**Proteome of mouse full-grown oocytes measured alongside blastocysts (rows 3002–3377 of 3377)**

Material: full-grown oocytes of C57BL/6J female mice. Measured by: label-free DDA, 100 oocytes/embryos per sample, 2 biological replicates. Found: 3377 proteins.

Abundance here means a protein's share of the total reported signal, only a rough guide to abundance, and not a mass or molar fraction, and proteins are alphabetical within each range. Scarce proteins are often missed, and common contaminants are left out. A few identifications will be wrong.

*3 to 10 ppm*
symbol	accession
Dmxl2	Q8BPN8
Ppp1r10	Q80W00

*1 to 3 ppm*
gene	accession
Abcb11	Q9QY30
Ablim1	Q8K4G5
Acin1	Q9JIX8
Ado	Q6PDY2
Akap8	Q9DBR0
Amhr2	Q8K592
Anapc5	Q8BTZ4
Apmap	Q9D7N9
Arfgap1	Q9EPJ9
Arfgef2	A2A5R2
Arhgef39	Q66JY6
Arvcf	P98203
Ash2l	Q91X20
Atp13a2	Q9CTG6
Atp8a1	P70704
Atr	Q9JKK8
Axl	Q00993
Babam2	Q8K3W0
Bckdk	O55028
Bcl2l1	Q64373
Bclaf1	Q8K019
Birc5	O70201
Bloc1s1	O55102
Bloc1s5	Q8R015
Bltp2	Q5SYL3
Brox	Q8K2Q7
Bzw2	Q91VK1
C4b	P01029
Casp2	P29594
Casp8	O89110
Ccar1	Q8CH18
Ccdc127	Q3TC33
Ccdc186	Q8C9S4
Ccdc50	Q810U5
Ccdc85c	E9Q6B2
Ccdc93	Q7TQK5
Cd82	P40237
Cdc123	Q8CII2
Cdh3	P10287
Cenpm	Q9CQA0
Cenpx	Q8C4X1
Cfap298	Q8BL95
Chaf1b	Q9D0N7
Chd1l	Q9CXF7
Chlsn	Q9CXL3
Chmp6	P0C0A3
Clvs1	Q9D4C9
Cnot7	Q60809
Coa3	Q9D2R6
Coa6	Q8BGD8
Cog1	Q9Z160
Commd4	Q9CQ02
Coq7	P97478
Cpsf7	Q8BTV2
Crb3	Q8QZT4
Crocc	Q8CJ40
Ctnnbl1	Q9CWL8
Cyp2s1	Q9DBX6
Dctn6	Q9WUB4
Dennd1a	Q8K382
Dennd4c	A6H8H2
Dhx8	A2A4P0
Dnajb12	Q9QYI4
Dock1	Q8BUR4
Dusp7	Q91Z46
Dync2h1	Q45VK7
Eci2	Q9WUR2
Ect2	Q07139
Elp3	Q9CZX0
Emc10	Q3TAS6
Emd	O08579
Enah	Q03173
Epb41l3	Q9WV92
Epn3	Q91W69
Erlin1	Q91X78
Ern1	Q9EQY0
Exd2	Q8VEG4
Eya3	P97480
Fam117a	Q7TNF9
Fam118a	Q91YN1
Fam169a	Q5XG69
Fam210a	Q8BGY7
Fam91a1	Q3UVG3
Fbxo21	Q8VDH1
Fbxw11	Q5SRY7
Fibp	Q9JI19
Flot1	O08917
Fmnl2	A2APV2
Fn1	P11276
Fsd1l	Q8BYN5
Fxn	O35943
Fyn	P39688
Fzr1	Q9R1K5
Gaa	P70699
Galnt12	Q8BGT9
Ggps1	Q9WTN0
Ghdc	Q99J23
Gins3	Q9CY94
Gins4	Q99LZ3
Gng5	Q80SZ7
Gprc5c	Q8K3J9
Grwd1	Q810D6
Gsk3a	Q2NL51
Gstk1	Q9DCM2
H2-K1/H2-D1	P01901
Hax1	O35387
Hexd	Q3U4H6
Hgh1	Q8C3I8
Hip1	Q8VD75
Hnrnpll	Q921F4
Hps6	Q8BLY7
Il31ra	Q8K5B1
Ilkap	Q8R0F6
Inpp1	P49442
Ints10	Q8K2A7
Ipo4	Q8VI75
Itfg1	Q99KW9
Jak1	P52332
Kif11	Q6P9P6
Klhl18	E9Q4F2
L2hgdh	Q91YP0
Lamtor4	Q8CF66
Limd1	Q9QXD8
Lims1	Q99JW4
Lmf2	Q8C3X8
Lpp	Q8BFW7
Luzp1	Q8R4U7
Maco1	Q7TQE6
Map3k5	O35099
Mapk14	P47811
Mcu	Q3UMR5
Mdp1	Q9D967
Med11	Q9D8C6
Memo1	Q91VH6
Mettl26	Q9DCS2
Mgmt	P26187
Mki67	E9PVX6
Mlh1	Q9JK91
Mllt10	O54826
Mmab	Q9D273
Mov10	P23249
Mpdu1	Q9R0Q9
Mrpl44	Q9CY73
Mrps18b	Q99N84
Mrps30	Q9D0G0
Mrps7	Q80X85
Mta1	Q8K4B0
Mtfr1	Q99MB2
Mthfr	Q9WU20
Mtmr4	Q91XS1
Mtnd4	P03911
Mtnd5	P03921
Mto1	Q923Z3
Mvd	Q99JF5
Mx1	P09922
Mycbp2	Q7TPH6
Myo1d	Q5SYD0
Nbr1	P97432
Ncaph2	Q8BSP2
Nde1/Ndel1	Q9CZA6
Nemf	Q8CCP0
Nf1	Q04690
Nfkb1	P25799
Nlrp4c	Q3TKR3
Ntmt1	Q8R2U4
Nudt8	Q9CR24
Nufip2	Q5F2E7
Nup50	Q9JIH2
Nvl	Q9DBY8
Ogfod3	Q9D136
Osbpl10	S4R1M9
Oxnad1	Q8VE38
Paat	Q9D2Q3
Pabpn1	Q8CCS6
Paqr6	Q6TCG5
Pcid2	Q8BFV2
Pde12	Q3TIU4
Pdk1	Q8BFP9
Pex16	Q91XC9
Pex26	Q8BGI5
Phldb1	Q6PDH0
Pik3c2a	Q61194
Pik3ca	P42337
Piwil1	Q9JMB7
Piwil2	Q8CDG1
Pla2g6	P97819
Pmf1	Q9CPV5
Pnp	P23492
Pofut1	Q91ZW2
Polr2l	P62876
Ppfibp1	Q8C8U0
Ppp6r2	Q8R3Q2
Prkdc	P97313
Prmt3	Q922H1
Prpf31	Q8CCF0
Prpf4	Q9DAW6
Prrt4	B2RU40
Ptk7	Q8BKG3
Pusl1	A2ADA5
Q91WE4	Q91WE4
Q9CYI0	Q9CYI0
Rab11fip4	Q8BQP8
Rab8b	P61028
Raet1d	Q9JI58
Rapgef5	Q8C0Q9
Rbm12	Q8R4X3
Rbm25	B2RY56
Rbm39	Q8VH51
Rbm4/Rbm4b	Q8C7Q4
Rcl1	Q9JJT0
Rfc1	P35601
Rfpl4a	Q8VH31
Rhog	P84096
Rnf181	Q9CY62
Rprd1a	Q8VDS4
Rps27l	Q6ZWY3
Rsc1a1	Q9ER99
Rsu1	Q01730
Sap18	O55128
Saraf	Q8R3Q0
Sart1	Q9Z315
Scarb2	O35114
Scrn3	Q3TMH2
Sdf4	Q61112
Secisbp2l	Q6A098
Selenow	P63300
Setd3	Q91WC0
Sin3b	Q62141
Skap2	Q3UND0
Slc12a2	P55012
Slc12a6	Q924N4
Slc1a5	P51912
Slc26a7	Q8R2Z3
Slc27a4	Q91VE0
Slc7a2	P18581
Smarcal1	Q8BJL0
Smc3	Q9CW03
Smg6	P61406
Smg7	Q5RJH6
Smpd1	Q04519
Sntb2	Q61235
Snx4	Q91YJ2
Snx8	Q8CFD4
Spa17	Q62252
Sphk2	Q9JIA7
Sptlc1	O35704
Sra1	Q80VJ2
Stk3	Q9JI10
Stk38/Stk38l	Q91VJ4
Ston2	Q8BZ60
Styk1	Q6J9G1
Szrd1	Q6NXN1
Taf5	Q8C092
Tango2	P54797
Tbc1d10b	Q8BHL3
Tbc1d25	A1A5B6
Tcl1a	P56280
Tcl1b1	P56840
Tent5c	Q5SSF7
Tex2	Q6ZPJ0
Thumpd1	Q99J36
Timm8b	P62077
Tmbim6	Q9D2C7
Tmem209	Q8BRG8
Tmem97	Q8VD00
Tmx2	Q9D710
Tnip1	Q9WUU8
Trim27	Q62158
Triobp	Q99KW3
Trip4	Q9QXN3
Tspan33	Q8R3S2
Tspan6	O70401
Ttc17	E9PVB5
Ttc27	Q8CD92
Ttc39c	Q8VE09
Ttyh2	Q3TH73
Ttyh3	Q6P5F7
Tysnd1	Q9DBA6
Uba5	Q8VE47
Ubp1	Q811S7
Ubqln2	Q9QZM0
Unc45a	Q99KD5
Upf2	A2AT37
Usp16	Q99LG0
Usp34	Q6ZQ93
Usp38	Q8BW70
Vnn1	Q9Z0K8
Vps11	Q91W86
Vps36	Q91XD6
Wbp11	Q923D5
Wwp2	Q9DBH0
Xrcc4	Q924T3
Zbtb17	Q60821
Zfand2b	Q91X58
Znf638	Q61464
Zng1	Q8VEH6
Zup1	Q3T9Z9
Zyx	Q62523

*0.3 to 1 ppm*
symbol	accession
Abcb8	Q9CXJ4
Adck1	Q9D0L4
Agap3	Q8VHH5
Akr1e2	Q9DCT1
Aldh1a1	P24549
Alg12	Q8VDB2
Ankrd13a	Q80UP5
Ano6	Q6P9J9
Aplp2	Q06335
Asap2	Q7SIG6
Asl	Q91YI0
B3galnt1	Q920V1
Brat1	Q8C3R1
Ccm2	Q8K2Y9
Ceacam2	Q925P2
Cox15	Q8BJ03
Cox18	Q8VC74
Cyp17a1	P27786
Ddrgk1	Q80WW9
Dhdh	Q9DBB8
Dolpp1	Q9JMF7
E2f4	Q8R0K9
Endog	O08600
Entpd5	Q9WUZ9
Erbin	Q80TH2
Galnt2	Q6PB93
Itch/Wwp1	Q8C863
Itm2c	Q91VK4
Kif16b/Kif1c/Kif13a/…	B1AVY7
Klhl22	Q99JN2
Lig3	P97386
Lrch2	Q3UMG5
Mast4	Q811L6
Mcm3ap	Q9WUU9
Metap1d	Q9CPW9
Mzt2	Q9CQ25
Numb	Q9QZS3
Orc5	Q9WUV0
Pfkm	P47857
Pkmyt1	Q9ESG9
Pnpla2	Q8BJ56
Prom1	O54990
Prr5l	A2AVJ5
Psmc3ip	O35047
Shb	Q6PD21
Sipa1l3	G3X9J0
Slc15a4	Q91W98
Spryd4	Q91WK1
Stxbp4	Q9WV89
Syngr2	O55101
Sytl2	Q99N50
Tacc1	Q6Y685
Tcf25	Q8R3L2
Tdrd9	Q14BI7
Tmcc3	Q8R310
Tmem120a	Q8C1E7
Tmem33	Q9CR67
Tmod2	Q9JKK7
Trpm7	Q923J1
Ttpal	Q9D3D0
Tuft1	O08970
Txndc2	Q6P902
Virma	A2AIV2
Washc1	Q8VDD8
Yif1b	Q9CX30
Znhit3	Q9CQK1

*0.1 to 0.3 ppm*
symbol	accession
Arl6ip5	Q8R5J9
Cfap20	Q8BTU1
Eral1	Q9CZU4
Fnip1	Q68FD7
Gphn	Q8BUV3
Lmf1	Q3U3R4
Tktl2	Q9D4D4
Tubgcp6	G5E8P0

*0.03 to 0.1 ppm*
gene_name	accession
Alg8	Q6P8H8
Setdb1	O88974